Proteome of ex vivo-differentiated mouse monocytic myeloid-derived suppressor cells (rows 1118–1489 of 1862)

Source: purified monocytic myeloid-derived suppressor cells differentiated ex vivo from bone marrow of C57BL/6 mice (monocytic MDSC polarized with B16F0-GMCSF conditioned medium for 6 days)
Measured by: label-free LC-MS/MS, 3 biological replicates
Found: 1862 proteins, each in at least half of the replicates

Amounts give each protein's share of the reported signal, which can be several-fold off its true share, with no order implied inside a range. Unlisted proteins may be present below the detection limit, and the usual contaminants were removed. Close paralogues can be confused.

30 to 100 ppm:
gene_name	protein
Abcf2	ATP-binding cassette sub-family F member 2
Acot2	Acyl-coenzyme A thioesterase 2, mitochondrial
Acp1	Low molecular weight phosphotyrosine protein phosphatase
Acsl1	Long-chain-fatty-acid--CoA ligase 1
Ap1g1	AP-1 complex subunit gamma-1
Ap3m1	AP-3 complex subunit mu-1
Apmap	Adipocyte plasma membrane-associated protein
Arhgap18	Rho GTPase-activating protein 18
Arhgef6	Rho guanine nucleotide exchange factor 6
Atg7	Ubiquitin-like modifier-activating enzyme ATG7
Atp1a3	Sodium/potassium-transporting ATPase subunit alpha-3
Atp6v1c1	V-type proton ATPase subunit C 1
Atp6v1f	V-type proton ATPase subunit F
Bag6	Large proline-rich protein BAG6
Bin1	Myc box-dependent-interacting protein 1
Blmh	Bleomycin hydrolase
Capn2	Calpain-2 catalytic subunit
Ccdc47	PAT complex subunit CCDC47
Cdv3	Protein CDV3
Cnpy3	Protein canopy homolog 3
Commd3	COMM domain-containing protein 3
Cops4	COP9 signalosome complex subunit 4
Csde1	Cold shock domain-containing protein E1
Csnk2b	Casein kinase II subunit beta
Ctsh	Pro-cathepsin H
Ctsl	Procathepsin L
Cyfip1	Cytoplasmic FMR1-interacting protein 1
Ddb1	DNA damage-binding protein 1
Ddx1	ATP-dependent RNA helicase DDX1
Ddx6	Probable ATP-dependent RNA helicase DDX6
Dlat	Dihydrolipoyllysine-residue acetyltransferase component of pyruvate dehydrogenase complex, mitochondrial
Dnaja2	DnaJ homolog subfamily A member 2
Dnajb11	DnaJ homolog subfamily B member 11
Dpp7	Dipeptidyl peptidase 2
Eif1a	Eukaryotic translation initiation factor 1A
Ephx1	Epoxide hydrolase 1
Evi2b	Protein EVI2B
Farsa	Phenylalanine--tRNA ligase alpha subunit
Farsb	Phenylalanine--tRNA ligase beta subunit
Fen1	Flap endonuclease 1
Fkbp5	Peptidyl-prolyl cis-trans isomerase FKBP5
Gaa	Lysosomal alpha-glucosidase
Gas7	Growth arrest-specific protein 7
Gba1	Lysosomal acid glucosylceramidase
Glb1	Beta-galactosidase
Glod4	Glyoxalase domain-containing protein 4
Grk2	Beta-adrenergic receptor kinase 1
Hnrnpll	Heterogeneous nuclear ribonucleoprotein L-like
Impa2	Inositol monophosphatase 2
Kif5b	Kinesin-1 heavy chain
Lilrb4a	Leukocyte immunoglobulin-like receptor subfamily B member 4A
Mcm4	DNA replication licensing factor MCM4
Mlec	Malectin
Myadm	Myeloid-associated differentiation marker
Mybbp1a	Myb-binding protein 1A
Nbeal2	Neurobeachin-like protein 2
Ndufc2	NADH dehydrogenase [ubiquinone] 1 subunit C2
Nras	GTPase NRas
Nt5e	5'-nucleotidase
Nudc	Nuclear migration protein nudC
Obscn	Obscurin
Olfm4	Olfactomedin-4
Pcnp	PEST proteolytic signal-containing nuclear protein
Pdap1	28 kDa heat- and acid-stable phosphoprotein
Picalm	Phosphatidylinositol-binding clathrin assembly protein
Plbd2	Putative phospholipase B-like 2
Ppil1	Peptidyl-prolyl cis-trans isomerase-like 1
Ppm1g	Protein phosphatase 1G
Prdx4	Peroxiredoxin-4
Psmb8	Proteasome subunit beta type-8
Psmd9	26S proteasome non-ATPase regulatory subunit 9
Purb	Transcriptional regulator protein Pur-beta
Pycr2	Pyrroline-5-carboxylate reductase 2
Rasa4	Ras GTPase-activating protein 4
Rbm39	RNA-binding protein 39
Rcc1	Regulator of chromosome condensation
Rcc2	Protein RCC2
Rnaset2a	Ribonuclease T2-A
Rock2	Rho-associated protein kinase 2
Rpl34	Large ribosomal subunit protein eL34
Rps9	Small ribosomal subunit protein uS4
Scfd1	Sec1 family domain-containing protein 1
Sec23b	Protein transport protein Sec23B
Sec31a	Protein transport protein Sec31A
Sec61b	Protein transport protein Sec61 subunit beta
Sf3b1	Splicing factor 3B subunit 1
Sh3glb1	Endophilin-B1
Slc25a4	ADP/ATP translocase 1
Srp68	Signal recognition particle subunit SRP68
Sumo1	Small ubiquitin-related modifier 1
Supt16h	FACT complex subunit SPT16
Tars1	Threonine--tRNA ligase 1, cytoplasmic
Tecr	Very-long-chain enoyl-CoA reductase
Tm9sf3	Transmembrane 9 superfamily member 3
Tomm22	Mitochondrial import receptor subunit TOM22 homolog
Tomm34	Mitochondrial import receptor subunit TOM34
Tpr	Nucleoprotein TPR
Tuba8	Tubulin alpha-8 chain
Ubqln1	Ubiquilin-1
Ubr4	E3 ubiquitin-protein ligase UBR4
Uchl3	Ubiquitin carboxyl-terminal hydrolase isozyme L3
Ufm1	Ubiquitin-fold modifier 1
Vcpip1	Deubiquitinating protein VCPIP1
Vps13c	Intermembrane lipid transfer protein VPS13C
Vps26b	Vacuolar protein sorting-associated protein 26B
Wnk1	Serine/threonine-protein kinase WNK1

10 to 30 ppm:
gene_name	description
Abhd12	Lysophosphatidylserine lipase ABHD12
Abhd5	1-acylglycerol-3-phosphate O-acyltransferase ABHD5
Acat2	Acetyl-CoA acetyltransferase, cytosolic
Acin1	Apoptotic chromatin condensation inducer in the nucleus
Adam8	Disintegrin and metalloproteinase domain-containing protein 8
Add1	Alpha-adducin
Aifm1	Apoptosis-inducing factor 1, mitochondrial
Ak3	GTP:AMP phosphotransferase AK3, mitochondrial
Aldoc	Fructose-bisphosphate aldolase C
Amdhd2	N-acetylglucosamine-6-phosphate deacetylase
Ampd2	AMP deaminase 2
Ankmy1	Ankyrin repeat and MYND domain-containing protein 1
Ap2a1	AP-2 complex subunit alpha-1
Ap3b1	AP-3 complex subunit beta-1
Ap3d1	AP-3 complex subunit delta-1
Apbb1ip	Amyloid beta A4 precursor protein-binding family B member 1-interacting protein
Apoe	Apolipoprotein E
Arf6	ADP-ribosylation factor 6
Arhgap25	Rho GTPase-activating protein 25
Arhgap29	Rho GTPase-activating protein 29
Arhgef10l	Rho guanine nucleotide exchange factor 10-like protein
Arl6ip5	PRA1 family protein 3
Arsa	Arylsulfatase A
Asl	Argininosuccinate lyase
Atad3a	ATPase family AAA domain-containing protein 3A
Atf1	Cyclic AMP-dependent transcription factor ATF-1
Atp1b3	Sodium/potassium-transporting ATPase subunit beta-3
Atp2b1	Plasma membrane calcium-transporting ATPase 1
Atp5if1	ATPase inhibitor, mitochondrial
Atp5me	ATP synthase F(0) complex subunit e, mitochondrial
Atp6ap1	V-type proton ATPase subunit S1
Atxn10	Ataxin-10
Bclaf1	Bcl-2-associated transcription factor 1
Bid	BH3-interacting domain death agonist
Cacybp	Calcyclin-binding protein
Cast	Calpastatin
Cbl	E3 ubiquitin-protein ligase CBL
Ccar1	Cell division cycle and apoptosis regulator protein 1
Cd180	CD180 antigen
Cd84	SLAM family member 5
Cdk1	Cyclin-dependent kinase 1
Celsr2	Cadherin EGF LAG seven-pass G-type receptor 2
Chmp2a	Charged multivesicular body protein 2a
Ckap5	Cytoskeleton-associated protein 5
Clec10a	C-type lectin domain family 10 member A
Clint1	Clathrin interactor 1
Cluh	Clustered mitochondria protein homolog
Colgalt1	Procollagen galactosyltransferase 1
Copg2	Coatomer subunit gamma-2
Cops8	COP9 signalosome complex subunit 8
Crip1	Cysteine-rich protein 1
Crlf3	Cytokine receptor-like factor 3
Csnk2a1	Casein kinase II subunit alpha
Csrp1	Cysteine and glycine-rich protein 1
Cst3	Cystatin-C
Ctr9	RNA polymerase-associated protein CTR9 homolog
Dcps	m7GpppX diphosphatase
Dctn1	Dynactin subunit 1
Ddx19a	ATP-dependent RNA helicase DDX19A
Dennd4c	DENN domain-containing protein 4C
Dhfr	Dihydrofolate reductase
Dnaja1	DnaJ homolog subfamily A member 1
Dnm1l	Dynamin-1-like protein
Dnpep	Aspartyl aminopeptidase
Dst	Dystonin
Eci1	Enoyl-CoA delta isomerase 1, mitochondrial
Eef1e1	Eukaryotic translation elongation factor 1 epsilon-1
Ehbp1	EH domain-binding protein 1
Eif2a	Eukaryotic translation initiation factor 2A
Eif3j1	Eukaryotic translation initiation factor 3 subunit J-A
Eif4e	Eukaryotic translation initiation factor 4E
Eif5	Eukaryotic translation initiation factor 5
Eml2	Echinoderm microtubule-associated protein-like 2
Esyt2	Extended synaptotagmin-2
Evl	Ena/VASP-like protein
Exosc4	Exosome complex component RRP41
Faf2	FAS-associated factor 2
Fam162a	Protein FAM162A
Far1	Fatty acyl-CoA reductase 1
Fcgr3	Low affinity immunoglobulin gamma Fc region receptor III
Fgd5	FYVE, RhoGEF and PH domain-containing protein 5
Fgr	Tyrosine-protein kinase Fgr
Fis1	Mitochondrial fission 1 protein
Fkbp8	Peptidyl-prolyl cis-trans isomerase FKBP8
Flot2	Flotillin-2
Frg1	Protein FRG1
Gbe1	1,4-alpha-glucan-branching enzyme
Ggh	Gamma-glutamyl hydrolase
Glg1	Golgi apparatus protein 1
Glrx3	Glutaredoxin-3
Glyr1	Cytokine-like nuclear factor N-PAC
Gnb1	Guanine nucleotide-binding protein G(I)/G(S)/G(T) subunit beta-1
Gorasp2	Golgi reassembly-stacking protein 2
Gpd1l	Glycerol-3-phosphate dehydrogenase 1-like protein
Gripap1	GRIP1-associated protein 1
Gsdme	Gasdermin-E
Gyg1	Glycogenin-1
Hcfc1	Host cell factor 1
Hectd1	E3 ubiquitin-protein ligase HECTD1
Hic2	Hypermethylated in cancer 2 protein
Htatip2	Protein HTATIP2
Hvcn1	Voltage-gated hydrogen channel 1
Il1r2	Interleukin-1 receptor type 2
Isoc1	Isochorismatase domain-containing protein 1
Itgal	Integrin alpha-L
Kcnab2	Voltage-gated potassium channel subunit beta-2
Kctd16	BTB/POZ domain-containing protein KCTD16
Kpna4	Importin subunit alpha-3
Kpna6	Importin subunit alpha-7
Lcp2	Lymphocyte cytosolic protein 2
Lgals9	Galectin-9
Lima1	LIM domain and actin-binding protein 1
Lman1	Protein ERGIC-53
Lsm4	U6 snRNA-associated Sm-like protein LSm4
Mapkapk3	MAP kinase-activated protein kinase 3
Marcks	Myristoylated alanine-rich C-kinase substrate
Mcm2	DNA replication licensing factor MCM2
Mcm6	DNA replication licensing factor MCM6
Mcts1	Malignant T-cell-amplified sequence 1
Mcu	Calcium uniporter protein, mitochondrial
Mgst1	Microsomal glutathione S-transferase 1
Mindy1	Ubiquitin carboxyl-terminal hydrolase MINDY-1
Mogs	Mannosyl-oligosaccharide glucosidase
Mtap	S-methyl-5'-thioadenosine phosphorylase
Mtch2	Mitochondrial carrier homolog 2
Mthfd2	Bifunctional methylenetetrahydrofolate dehydrogenase/cyclohydrolase, mitochondrial
Myg1	MYG1 exonuclease
Myo1c	Unconventional myosin-Ic
Myof	Myoferlin
Nadk	NAD kinase
Nckap1l	Nck-associated protein 1-like
Ncstn	Nicastrin
Ndufa8	NADH dehydrogenase [ubiquinone] 1 alpha subcomplex subunit 8
Ndufb11	NADH dehydrogenase [ubiquinone] 1 beta subcomplex subunit 11, mitochondrial
Ndufb4	NADH dehydrogenase [ubiquinone] 1 beta subcomplex subunit 4
Ndufs2	NADH dehydrogenase [ubiquinone] iron-sulfur protein 2, mitochondrial
Ndufv1	NADH dehydrogenase [ubiquinone] flavoprotein 1, mitochondrial
Necap2	Adaptin ear-binding coat-associated protein 2
Nfkb2	Nuclear factor NF-kappa-B p100 subunit
Nfu1	NFU1 iron-sulfur cluster scaffold homolog, mitochondrial
Nnt	NAD(P) transhydrogenase, mitochondrial
Nploc4	Nuclear protein localization protein 4 homolog
Nsfl1c	NSFL1 cofactor p47
Nucb2	Nucleobindin-2
Nudt5	ADP-sugar pyrophosphatase
Nup155	Nuclear pore complex protein Nup155
Nup160	Nuclear pore complex protein Nup160
Osbpl1a	Oxysterol-binding protein-related protein 1
P4ha1	Prolyl 4-hydroxylase subunit alpha-1
Pafah1b2	Platelet-activating factor acetylhydrolase IB subunit alpha2
Pde2a	cGMP-dependent 3',5'-cyclic phosphodiesterase
Pds5a	Sister chromatid cohesion protein PDS5 homolog A
Pfdn1	Prefoldin subunit 1
Pfdn6	Prefoldin subunit 6
Pigk	GPI-anchor transamidase
Pmfbp1	Polyamine-modulated factor 1-binding protein 1
Pmpca	Mitochondrial-processing peptidase subunit alpha
Pmpcb	Mitochondrial-processing peptidase subunit beta
Pnn	Pinin
Ppp2r2a	Serine/threonine-protein phosphatase 2A 55 kDa regulatory subunit B alpha isoform
Ppp2r5a	Serine/threonine-protein phosphatase 2A 56 kDa regulatory subunit alpha isoform
Ppp4r1	Serine/threonine-protein phosphatase 4 regulatory subunit 1
Ppt1	Palmitoyl-protein thioesterase 1
Prag1	Inactive tyrosine-protein kinase PRAG1
Prkar2a	cAMP-dependent protein kinase type II-alpha regulatory subunit
Prkcb	Protein kinase C beta type
Prkcsh	Glucosidase 2 subunit beta
Prkg1	cGMP-dependent protein kinase 1
Prox1	Prospero homeobox protein 1
Prpf6	Pre-mRNA-processing factor 6
Psmb10	Proteasome subunit beta type-10
Psmb5	Proteasome subunit beta type-5
Ptrh2	Peptidyl-tRNA hydrolase 2, mitochondrial
Puf60	Poly(U)-binding-splicing factor PUF60
Pygb	Glycogen phosphorylase, brain form
Pyhin1	Pyrin and HIN domain-containing protein 1
Qars1	Glutamine--tRNA ligase
Qki	KH domain-containing RNA-binding protein QKI
Rab31	Ras-related protein Rab-31
Rab3c	Ras-related protein Rab-3C
Rab3gap1	Rab3 GTPase-activating protein catalytic subunit
Rabep1	Rab GTPase-binding effector protein 1
Rad21	Double-strand-break repair protein rad21 homolog
Rbm15	RNA-binding protein 15
Rbms1	RNA-binding motif, single-stranded-interacting protein 1
Rbpj	Recombining binding protein suppressor of hairless
Rdx	Radixin
Rgl2	Ral guanine nucleotide dissociation stimulator-like 2
Rnf213	E3 ubiquitin-protein ligase RNF213
Rpa1	Replication protein A 70 kDa DNA-binding subunit
Rpl29	Large ribosomal subunit protein eL29
Rpl36	Large ribosomal subunit protein eL36
Rpl7	Large ribosomal subunit protein uL30
Rps27l	Small ribosomal subunit protein eS27-like
Rps6ka1	Ribosomal protein S6 kinase alpha-1
Rps6ka3	Ribosomal protein S6 kinase alpha-3
S100a13	Protein S100-A13
Sacm1l	Phosphatidylinositol-3-phosphatase SAC1
Samm50	Sorting and assembly machinery component 50 homolog
Sart3	Spliceosome associated factor 3, U4/U6 recycling protein
Scamp3	Secretory carrier-associated membrane protein 3
Scpep1	Retinoid-inducible serine carboxypeptidase
Sec13	Protein SEC13 homolog
Sell	L-selectin
Septin11	Septin-11
Septin6	Septin-6
Sh3bp1	SH3 domain-binding protein 1
Slc25a11	Mitochondrial 2-oxoglutarate/malate carrier protein
Smarcc2	SWI/SNF complex subunit SMARCC2
Smarce1	SWI/SNF-related matrix-associated actin-dependent regulator of chromatin subfamily E member 1
Smc1a	Structural maintenance of chromosomes protein 1A
Smc2	Structural maintenance of chromosomes protein 2
Smpdl3a	Cyclic GMP-AMP phosphodiesterase SMPDL3A
Smu1	WD40 repeat-containing protein SMU1
Snrpa	U1 small nuclear ribonucleoprotein A
Sobp	Sine oculis-binding protein homolog
Sort1	Sortilin
Sp100	Nuclear autoantigen Sp-100
Speg	Striated muscle-specific serine/threonine-protein kinase
Sptlc2	Serine palmitoyltransferase 2
Sqstm1	Sequestosome-1
Srcin1	SRC kinase signaling inhibitor 1
Srpra	Signal recognition particle receptor subunit alpha
Ssbp1	Single-stranded DNA-binding protein, mitochondrial
Ssr3	Translocon-associated protein subunit gamma
Stab1	Stabilin-1
Stat3	Signal transducer and activator of transcription 3
Stat5b	Signal transducer and activator of transcription 5B
Stt3b	Dolichyl-diphosphooligosaccharide--protein glycosyltransferase subunit STT3B
Stub1	E3 ubiquitin-protein ligase CHIP
Tcea1	Transcription elongation factor A protein 1
Tcof1	Treacle protein
Tfam	Transcription factor A, mitochondrial
Timm50	Mitochondrial import inner membrane translocase subunit TIM50
Tmed2	Transmembrane emp24 domain-containing protein 2
Tmx1	Thioredoxin-related transmembrane protein 1
Tnfaip8l2	Tumor necrosis factor alpha-induced protein 8-like protein 2
Top2a	DNA topoisomerase 2-alpha
Top2b	DNA topoisomerase 2-beta
Tra2a	Transformer-2 protein homolog alpha
Trappc3	Trafficking protein particle complex subunit 3
Trim25	E3 ubiquitin/ISG15 ligase TRIM25
Trpv2	Transient receptor potential cation channel subfamily V member 2
Tsn	Translin
Tsnax	Translin-associated protein X
Tuba1a	Tubulin alpha-1A chain
Tubb2a	Tubulin beta-2A chain
Twf1	Twinfilin-1
Txndc17	Thioredoxin domain-containing protein 17
Txndc5	Thioredoxin domain-containing protein 5
Tyrp1	5,6-dihydroxyindole-2-carboxylic acid oxidase
Uba3	NEDD8-activating enzyme E1 catalytic subunit
Ubap2l	Ubiquitin-associated protein 2-like
Ube2m	NEDD8-conjugating enzyme Ubc12
Ubl4a	Ubiquitin-like protein 4A
Ubqln2	Ubiquilin-2
Umps	Uridine 5'-monophosphate synthase
Unc93b1	Protein unc-93 homolog B1
Upf1	Regulator of nonsense transcripts 1
Usp15	Ubiquitin carboxyl-terminal hydrolase 15
Wars1	Tryptophan--tRNA ligase, cytoplasmic
Was	Actin nucleation-promoting factor WAS
Wdr81	WD repeat-containing protein 81
Xpo7	Exportin-7
Yars1	Tyrosine--tRNA ligase, cytoplasmic
Zgrf1	5'-3' DNA helicase ZGRF1